== Rattus norvegicus Tmem41b Transmembrane protein 41B [Q5FVN2] ==

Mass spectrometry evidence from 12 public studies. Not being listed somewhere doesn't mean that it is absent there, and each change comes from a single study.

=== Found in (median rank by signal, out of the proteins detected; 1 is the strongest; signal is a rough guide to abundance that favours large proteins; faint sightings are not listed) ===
• cultured neuronal cells  no. 1900 of 6300 (1 study)
• spermatocytes  no. 2100 of 4300 (1 study)
• spermatids  no. 2200 of 4200 (1 study)
• cerebral cortex  no. 2200 of 3900 (1 study)
• heart  no. 3200 of 5400 (2 studies, 2800 to 3600)
• Sertoli cells  no. 3000 of 4400 (1 study)
• neurointermediate lobe of pituitary  no. 3900 of 6800 (1 study)
• hippocampus  no. 4000 of 6800 (2 studies, 3100 to 5000)
• NR8383 cells  no. 3900 of 6000 (1 study)
• INS-1E cells  no. 6000 of 10000 (1 study)

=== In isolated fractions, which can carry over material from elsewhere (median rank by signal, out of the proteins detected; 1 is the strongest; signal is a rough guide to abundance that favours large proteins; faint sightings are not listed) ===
• L6 myoblasts, membranes  no. 1800 of 6200 (1 study)

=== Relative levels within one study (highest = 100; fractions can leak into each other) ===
• fractions of INS-1E cells: membranes 100, whole 30, nucleus 15

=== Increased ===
• hearts of young Sprague-Dawley rats, males and females pooled | doxorubicin vs saline | 1.9-fold (n=6)

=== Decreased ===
• membrane-enriched fraction of rat L6 myoblast cell line differentiated into myotubes | 3 days of differentiation vs undifferentiated myoblasts | 1.5-fold (n=3)
• membrane-enriched fraction of rat L6 myoblast cell line differentiated into myotubes | 7-day myotubes vs undifferentiated myoblasts | 1.7-fold (n=3)

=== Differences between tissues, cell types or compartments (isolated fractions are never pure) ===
• Rattus norvegicus INS-1E cells | membrane fraction vs total lysate | 2.5-fold higher (n=3)